DNA-directed RNA polymerase I subunit RPA49 (POLR1E), Homo sapiens (entries 1 to 272 of 544)

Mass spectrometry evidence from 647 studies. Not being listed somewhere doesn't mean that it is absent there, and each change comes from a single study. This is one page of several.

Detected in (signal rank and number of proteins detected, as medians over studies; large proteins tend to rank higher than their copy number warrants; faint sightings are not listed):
D283 Med cells; no. 910 of 9600 (1 study)
prostate cancer organoids; no. 900 of 7100 (1 study)
SF188 cells; no. 560 of 2800 (1 study)
MUTZ-3 cells; no. 780 of 4200 (1 study)
imBMEP-A cells; no. 750 of 3500 (1 study)
Flp-In T-REx 293 cells; no. 1200 of 8300 (1 study)
KCNR cells; no. 1300 of 8700 (1 study)
A549-ACE2 cells (Homo sapiens with Severe acute respiratory syndrome-related coronavirus); no. 1100 of 5700 (1 study)
giant cell tumor of bone cells; no. 1300 of 7000 (1 study)
ES-2 cells; no. 1100 of 4800 (1 study)
urothelial cells (Homo sapiens with BK polyomavirus); no. 1400 of 7500 (1 study)
MD55A3 cells; no. 1400 of 7700 (1 study)
UM-UC-3 cells; no. 1200 of 5200 (1 study)
osteosarcoma cells; no. 1400 of 7100 (1 study)
Mast97 cells; no. 1600 of 8700 (1 study)
urothelial cells; no. 1500 of 7500 (1 study)
Merkel cell carcinoma xenograft tumor (Homo sapiens with Mus musculus); no. 1800 of 11000 (1 study)
lymphoma cell lines; no. 1700 of 9100 (1 study)
SNU-C5 cells (Homo sapiens with Escherichia coli); no. 1700 of 9100 (1 study)
cancer cell lines; no. 1500 of 6900 (2 studies, 1400 to 1600)
LNCaP AI cells; no. 1500 of 6700 (1 study)
SNU-C5 cells; no. 1600 of 8000 (1 study)
KYSE-270 cells; no. 1600 of 8300 (1 study)
EGI-1 cells; no. 1400 of 5800 (1 study)
SUM159PT cells; no. 1400 of 5600 (5 studies, 1200 to 2600)
ovarian clear cell carcinoma cells; no. 1500 of 6100 (1 study)
THP-1 macrophages (Homo sapiens with Vaccinia virus); no. 1600 of 7200 (1 study)
bone marrow mesenchymal stem cells; no. 1600 of 7100 (1 study)
293T cells; no. 1600 of 7600 (1 study)
293T cells (Homo sapiens with Severe acute respiratory syndrome coronavirus 2); no. 1700 of 7600 (1 study)
SEM cells; no. 1700 of 8100 (1 study)
Huh7 cells (Homo sapiens with MERS coronavirus); no. 1600 of 6900 (1 study)
Huh7 cells (Homo sapiens with SARS coronavirus); no. 1500 of 6500 (1 study)
LM2 cells; no. 1600 of 7400 (1 study)
MAST109 cells; no. 1800 of 8700 (1 study)
embryoid bodies; no. 1600 of 7200 (1 study)
A549-ACE2 cells (Homo sapiens with Severe acute respiratory syndrome coronavirus 2); no. 1500 of 5700 (3 studies, 1100 to 2400)
trophectoderm-like cells; no. 1800 of 8600 (1 study)
N/TERT-1 keratinocytes; no. 1700 of 6900 (1 study)
embryonic stem cells; no. 1700 of 7100 (6 studies, 1400 to 2800)
JHOC-5 cells; no. 1700 of 6900 (2 studies, 1600 to 1800)
renal proximal tubular epithelial cells (Homo sapiens with BK polyomavirus); no. 1800 of 7500 (1 study)
A549-ACE2 cells; no. 1600 of 5700 (3 studies, 1200 to 2300)
colorectal cancer organoids; no. 1600 of 6300 (2 studies, 1300 to 2000)
renal proximal tubular epithelial cells; no. 1800 of 7500 (1 study)
NALM-6 cells; no. 1900 of 8100 (1 study)
Flp-In 293 cells; no. 1900 of 7700 (1 study)
glioblastoma cells; no. 1800 of 7200 (3 studies, 1600 to 5800)
A549 cells (Homo sapiens with Simian adenovirus Y25 with Severe acute respiratory syndrome coronavirus 2); no. 1700 of 6400 (1 study)
1321N1 cells; no. 2300 of 11000 (1 study)
TIG-3 cells; no. 1800 of 6700 (1 study)
blastocyst; no. 1700 of 5800 (1 study)
A549 cells (Homo sapiens with Influenza A virus); no. 1900 of 7100 (4 studies, 1600 to 2900)
PLB-985 cells; no. 1700 of 5900 (1 study)
Ramos cells; no. 1800 of 6600 (3 studies, 1700 to 2900)
iPSC-derived macrophages; no. 2100 of 9100 (1 study)
NCI-H23 cells; no. 1700 of 6100 (2 studies, 1600 to 1800)
A549 cells (Homo sapiens with Human adenovirus C serotype 5); no. 1700 of 5600 (1 study)
KMS-34 cells; no. 1500 of 4700 (1 study)
tumor pericytes; no. 1700 of 5600 (1 study)
H1792 cells; no. 1200 of 2900 (1 study)
RD cells (Homo sapiens with Enterovirus A71); no. 1200 of 2600 (1 study)
LS180 cells; no. 2400 of 11000 (1 study)
OCI-Ly1 cells; no. 2000 of 7900 (1 study)
colon cancer cells; no. 1800 of 6100 (1 study)
cultured cancer cells; no. 2100 of 8300 (1 study)
U1 cells (Homo sapiens with Human immunodeficiency virus 1); no. 1800 of 6400 (1 study)
HL-60 cells; no. 1700 of 5500 (4 studies, 1600 to 2000)
K029A cells; no. 1900 of 6600 (1 study)
LUHMES cells; no. 1600 of 4700 (2 studies, 1200 to 2000)
KM12SM cells; no. 1900 of 6700 (1 study)
HAP1 cells; no. 2000 of 7100 (11 studies, middle half 1700 to 2200)
KM12 cells; no. 1900 of 6700 (1 study)
U2OS cells; no. 1800 of 5900 (16 studies, middle half 1400 to 2100)
PEO1 cells; no. 1900 of 6300 (1 study)
KM12L4a cells; no. 1800 of 5600 (1 study)
gastric cancer cell lines; no. 2100 of 7500 (1 study)
RD cells; no. 2100 of 7700 (2 studies, 1600 to 2600)
LP-1 cells; no. 2200 of 8100 (1 study)
HaCaT cells (Homo sapiens with Human alphaherpesvirus 1); no. 1800 of 5800 (1 study)
Hs 578T cells; no. 1800 of 5800 (1 study)
Huh7 cells (Homo sapiens with Severe acute respiratory syndrome coronavirus 2); no. 1900 of 5900 (2 studies, 1500 to 2200)
BE(2)-C cells; no. 2100 of 7400 (1 study)
NIH:OVCAR-3 cells; no. 1700 of 4900 (1 study)
induced pluripotent stem cells; no. 2100 of 7500 (16 studies, middle half 1700 to 2500)
MIA PaCa-2 cells; no. 1900 of 6100 (9 studies, middle half 1400 to 2000)
stem cell-derived cerebral organoids; no. 1800 of 5600 (1 study)
MEL202 R625G-DEG cells; no. 2200 of 7900 (1 study)
U937 cells; no. 1900 of 5800 (5 studies, 1600 to 2200)
NCI-H1568 cells; no. 2100 of 7200 (1 study)
SW1463 cells; no. 2300 of 8600 (1 study)
SW1990 cells; no. 2100 of 7000 (1 study)
pluripotent stem cells; no. 1900 of 5600 (1 study)
SW480 cells; no. 2100 of 6900 (7 studies, 1600 to 2800)
OCI-AML2 cells; no. 1900 of 5200 (2 studies, 1200 to 2500)
HCT-15 cells; no. 1900 of 5400 (1 study)
pancreatic cancer cells; no. 2000 of 6300 (3 studies, 1200 to 3800)
NLF cells; no. 1500 of 3600 (1 study)
Calu-3 cells (Homo sapiens with Severe acute respiratory syndrome coronavirus 2); no. 2200 of 7400 (3 studies, 2000 to 2600)
prostate cancer cells; no. 2400 of 8400 (2 studies, 2100 to 2600)
OMM2.3 cells; no. 1500 of 3300 (1 study)
BT-20 cells; no. 2300 of 8100 (1 study)
SK-MEL-28 cells; no. 2200 of 7000 (2 studies, 1700 to 2600)
PANC-1 cells; no. 2200 of 7200 (4 studies, 1700 to 2700)
AML cells; no. 2000 of 6000 (3 studies, 1500 to 3800)
CHME3 cells; no. 1600 of 3800 (1 study)
HCT116 cells; no. 2000 of 5900 (26 studies, middle half 1800 to 2400)
Kasumi-1 cells; no. 1900 of 5200 (2 studies, 1300 to 2500)
SK-BR-3 cells; no. 2000 of 5700 (2 studies, 1900 to 2100)
SU.86.86 cells; no. 2400 of 7900 (1 study)
MCF10A cells; no. 2200 of 6800 (6 studies, 1000 to 2900)
HT-29 cells; no. 2400 of 8300 (4 studies, 1500 to 2900)
SK-N-BE(2) cells; no. 2200 of 6600 (2 studies, 1700 to 2600)
SK-N-SH cells (Homo sapiens with Severe acute respiratory syndrome coronavirus 2); no. 1800 of 4600 (1 study)
OVSAHO cells; no. 1900 of 5000 (1 study)
Panc 10.05 cells; no. 2000 of 5500 (1 study)
CD4+ CAR-T cells; no. 1900 of 5100 (1 study)
PSN1 cells; no. 2500 of 8900 (1 study)
BT-549 cells; no. 2300 of 7000 (3 studies, 860 to 2400)
MV4-11 cells; no. 2200 of 6300 (6 studies, 1200 to 2700)
IGROV1 cells; no. 1900 of 5200 (1 study)
A549-hACE2 cells (Homo sapiens with Severe acute respiratory syndrome coronavirus 2); no. 2200 of 6700 (1 study)
Calu-3 cells; no. 2400 of 7400 (2 studies, 2100 to 2700)
1BR3-hTERT cells; no. 2400 of 7400 (1 study)
HMy2.C1R cells; no. 2400 of 7700 (1 study)
MDA-MB-231 cells; no. 2000 of 5000 (26 studies, middle half 1600 to 2700)
EBC-1 cells; no. 2300 of 7100 (1 study)
KM12C cells; no. 2300 of 6800 (1 study)
A549 cells; no. 2300 of 6700 (22 studies, middle half 1800 to 2500)
luminal progenitor cells; no. 2100 of 5800 (1 study)
OE33 cells; no. 2100 of 5500 (1 study)
HT-1080 cells; no. 2000 of 5000 (5 studies, 1200 to 2900)
AsPC-1 cells; no. 2300 of 6700 (1 study)
K562 cells; no. 2200 of 6200 (19 studies, middle half 1700 to 2600)
bladder cancer cell lines; no. 2000 of 4900 (1 study)
CD8+ CAR-T cells; no. 2300 of 6400 (1 study)
dermal microvascular endothelial cells; no. 2300 of 6700 (2 studies, 2200 to 2500)
MDA-MB-231-LM2 cells; no. 2100 of 5600 (1 study)
OCI cells; no. 1500 of 2900 (1 study)
HPAC cells; no. 2300 of 6100 (1 study)
RS4;11 cells; no. 2200 of 5800 (1 study)
OPM-2 cells; no. 2600 of 8100 (1 study)
A-498 cells; no. 2500 of 7400 (1 study)
A549-hACE2 cells; no. 2400 of 6700 (1 study)
Ishikawa cells; no. 2400 of 6800 (1 study)
A549 cells (Homo sapiens with Severe acute respiratory syndrome coronavirus 2); no. 2300 of 6000 (2 studies, 2200 to 2300)
Hep3B2.1-7 cells; no. 2400 of 6600 (1 study)
HCCLM3 cells; no. 2300 of 5800 (1 study)
RH36 cells; no. 1900 of 4300 (1 study)
MEG-01 cells; no. 2500 of 7300 (2 studies, 2500 to 2600)
AGS cells; no. 2200 of 5300 (3 studies, 1900 to 4100)
H460 cells; no. 2400 of 6500 (1 study)
iPSC-derived cardiac cells; no. 2500 of 6800 (1 study)
SK-MEL-2 cells; no. 2400 of 6600 (1 study)
UT-7 cells; no. 2300 of 5900 (1 study)
HPNE cells; no. 2100 of 4900 (1 study)
HEK293 cells; no. 2500 of 6800 (36 studies, middle half 2100 to 3200)
Jurkat cells; no. 2400 of 6500 (11 studies, middle half 2100 to 3100)
LS1034 cells; no. 2700 of 7900 (1 study)
SKOV3-IP1 cells; no. 2400 of 6300 (1 study)
MCF7-TR cells; no. 1700 of 3100 (1 study)
iPS cells; no. 2600 of 7100 (2 studies, 2500 to 2600)
LS174T cells; no. 2400 of 6000 (1 study)
osteoblasts; no. 2600 of 7100 (1 study)
SNU-423 cells; no. 2500 of 6600 (1 study)
MOLM-13 cells; no. 2700 of 7600 (2 studies, 2600 to 2800)
prostate tumor orthograft (Homo sapiens with Mus musculus); no. 1700 of 3000 (1 study)
VCaP cells; no. 2400 of 6300 (2 studies, 2000 to 2800)
OECM-1 cells; no. 2500 of 6700 (1 study)
HEL cells; no. 2300 of 5500 (1 study)
JJN-3 cells; no. 2800 of 8400 (1 study)
THP-1 cells; no. 2400 of 6100 (9 studies, middle half 2200 to 2700)
ARPE-19 cells; no. 2800 of 8300 (1 study)
T2 cells; no. 2100 of 4700 (1 study)
HaCaT cells; no. 2600 of 7100 (4 studies, 1900 to 3200)
MCF-7 cells; no. 2600 of 7000 (14 studies, middle half 2100 to 2800)
HEK293T cells; no. 2500 of 6300 (30 studies, middle half 1900 to 2900)
iPSC-derived cardiomyocytes; no. 2900 of 8600 (2 studies, 2800 to 3100)
ML-2 cells; no. 2400 of 5800 (1 study)
A673 cells; no. 2400 of 5900 (2 studies, 1900 to 2900)
AC16 cells (Homo sapiens with Severe acute respiratory syndrome coronavirus 2); no. 2100 of 4400 (1 study)
A431 cells; no. 2500 of 6200 (2 studies, 2100 to 2900)
KG-1 cells; no. 2500 of 6000 (1 study)
T-REx-293 cells; no. 2700 of 7100 (2 studies, 2400 to 3000)
NCI-H929 cells; no. 2900 of 8500 (1 study)
SH-SY5Y cells; no. 2800 of 8000 (10 studies, middle half 2400 to 3400)
DAOY cells; no. 2500 of 5900 (2 studies, 1700 to 3200)
T-ALL cells; no. 2800 of 7500 (1 study)
DLD-1 cells; no. 2600 of 6600 (5 studies, 1700 to 3300)
EOL-1 cells; no. 2500 of 5900 (1 study)
SD-1 cells; no. 2400 of 5700 (1 study)
QBI-293 cells; no. 2700 of 7000 (1 study)
Caco-2 cells (Homo sapiens with Severe acute respiratory syndrome coronavirus 2); no. 2300 of 5100 (4 studies, 2000 to 2400)
HUVEC-CS cells; no. 2500 of 5900 (1 study)
KG-1a cells; no. 2500 of 6000 (1 study)
HLE-B3 cells; no. 2200 of 4600 (1 study)
MM.1S cells; no. 2500 of 5900 (7 studies, 1700 to 3400)
U251 cells; no. 2600 of 6600 (2 studies, 2400 to 2800)
RPMI-8226 cells; no. 2600 of 6200 (2 studies, 2400 to 2700)
HEK293T cells (Homo sapiens with Severe acute respiratory syndrome coronavirus 2); no. 2400 of 5200 (1 study)
OKF6/TERT1 cells; no. 2100 of 4100 (1 study)
MDA-MB-468 cells; no. 2500 of 6200 (4 studies, 2200 to 3200)
GAMG cells; no. 2800 of 7400 (1 study)
fibroblasts (Homo sapiens with Human betaherpesvirus 5); no. 2700 of 6900 (1 study)
2-cell embryo; no. 2600 of 6100 (1 study)
IMR-90 cells; no. 2800 of 7500 (1 study)
germinal vesicle oocytes; no. 2600 of 6000 (1 study)
iPSC-derived neurons; no. 2900 of 7500 (4 studies, 2000 to 5600)
RC-K8 cells; no. 2900 of 7800 (1 study)
SeAx cells; no. 2000 of 3500 (1 study)
NBL-S cells; no. 2100 of 3900 (1 study)
Huh7 cells; no. 2800 of 7300 (10 studies, middle half 2200 to 3200)
PC-3 cells; no. 2800 of 6900 (7 studies, 1700 to 4200)
ME-1 cells; no. 2500 of 5800 (1 study)
naive pluripotent stem cells; no. 2200 of 4300 (1 study)
HEL92.1.7 cells; no. 2600 of 5800 (1 study)
breast; no. 2600 of 5900 (1 study)
A549 cells (Homo sapiens with Influenza B virus); no. 2500 of 5300 (1 study)
fibroblasts; no. 2900 of 7300 (3 studies, 1900 to 3200)
leukemic stem/progenitor cells; no. 3000 of 7800 (1 study)
astrocytes (Homo sapiens with Human immunodeficiency virus 1 with Severe acute respiratory syndrome coronavirus 2); no. 2600 of 5600 (1 study)
JeKo-1 cells; no. 2600 of 5500 (1 study)
synovial membrane; no. 2900 of 7000 (1 study)
SCC-25 cells; no. 2000 of 3300 (1 study)
PL-21 cells; no. 2600 of 5700 (1 study)
OVCAR-8 cells; no. 2800 of 6300 (2 studies, 2300 to 3200)
CuFi-5 cells; no. 2100 of 3700 (1 study)
HepG2 cells; no. 3000 of 7200 (15 studies, middle half 2400 to 3300)
Caco-2 cells; no. 2600 of 5700 (4 studies, 2400 to 3100)
SW620 cells; no. 2900 of 6800 (3 studies, 2300 to 3300)
HEK293 Flp-In cells; no. 3200 of 8400 (1 study)
TEX cells; no. 2900 of 6800 (1 study)
mammary epithelial and breast cancer cell lines; no. 2300 of 4300 (1 study)
bone marrow plasma cells; no. 2700 of 5900 (1 study)
foreskin fibroblasts; no. 3000 of 7200 (1 study)
astrocytes; no. 2600 of 5600 (1 study)
mobilized peripheral blood CD34+ cells; no. 3200 of 8300 (1 study)
22Rv1 cells; no. 2600 of 5200 (7 studies, 1500 to 3600)
SK-N-BE(2) cells (Homo sapiens with Human alphaherpesvirus 3); no. 2700 of 5600 (1 study)
SK-N-BE(2)-C cells; no. 2500 of 4700 (1 study)
CD34+ hematopoietic stem/progenitor cells; no. 3000 of 7000 (1 study)
HFFF2 cells (Homo sapiens with Human betaherpesvirus 5); no. 3000 of 6800 (1 study)
MelJuSo cells; no. 3000 of 6700 (1 study)
T47D cells; no. 2800 of 5900 (3 studies, 2500 to 4000)
WM239A cells; no. 3100 of 7200 (1 study)
AMO-1 cells; no. 2300 of 3900 (2 studies, 1300 to 3300)
astrocytes (Homo sapiens with Severe acute respiratory syndrome coronavirus 2); no. 2700 of 5600 (1 study)
fibroblasts (Homo sapiens with Murine respirovirus); no. 3100 of 7300 (1 study)
A375 cells; no. 2900 of 6100 (11 studies, middle half 2200 to 3000)
OVCAR-3 cells; no. 3500 of 8700 (2 studies, 3200 to 3700)
SIG-M5 cells; no. 2800 of 5800 (1 study)
T24 cells; no. 3300 of 7700 (2 studies, 3100 to 3500)
451Lu cells; no. 2400 of 4000 (1 study)
ChiPS4 cells; no. 2300 of 3900 (1 study)
SET-2 cells; no. 2900 of 5900 (1 study)
MCF7 and T47D cells; no. 3200 of 7400 (1 study)
LX-2 cells; no. 3200 of 7300 (2 studies, 1900 to 4600)
CD4+ T cells; no. 3300 of 7700 (2 studies, 1900 to 4700)
colorectal tumor; no. 3400 of 8000 (2 studies, 1500 to 5200)
RCC4 cells; no. 3000 of 6300 (1 study)
RKO cells; no. 3200 of 7000 (5 studies, 1600 to 3700)
MM6 cells; no. 2900 of 5900 (1 study)
glioma stem cells; no. 3500 of 8500 (2 studies, 3200 to 3700)
LNCaP cells; no. 3000 of 6300 (5 studies, 2300 to 3600)
peripheral blood leukocytes; no. 2400 of 4100 (1 study)
OCI-AML3 cells; no. 2700 of 5200 (2 studies, 2400 to 3100)
OCI-AML5 cells; no. 2900 of 5900 (1 study)
neural progenitor cells; no. 3300 of 7500 (2 studies, 3100 to 3500)
cancer-associated fibroblasts; no. 3200 of 6700 (2 studies, 2900 to 3400)
exocrine pancreas parenchyma; no. 3000 of 5900 (1 study)
hTERT RPE-1 cells; no. 3500 of 7800 (2 studies, 1900 to 5100)
HSMM-C3 cells; no. 2500 of 4100 (1 study)